## CELE_T06E4.8 Intrinsically Disordered Protein, class C in Caenorhabditis elegans [Q22262]

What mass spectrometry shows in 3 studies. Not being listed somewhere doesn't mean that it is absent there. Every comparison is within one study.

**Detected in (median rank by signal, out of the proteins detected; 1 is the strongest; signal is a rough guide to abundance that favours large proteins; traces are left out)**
* whole body: rank 1200 of 5100 (2 studies, 560 to 1700)

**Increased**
* UV-B (60 mJ/cm2, 6 h) vs mock treatment — whole L1 larvae of Caenorhabditis elegans lin-52(n771) mutants — 1.5-fold (n=5)
* adult day 12 vs adult day 2, both control RNAi — whole adult Caenorhabditis elegans worms fed E. coli HT115 — 4.4-fold (n=5)

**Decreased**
* tif-1A RNAi vs control RNAi at adult day 12 — whole adult Caenorhabditis elegans worms fed E. coli HT115 — 3.3-fold (n=5)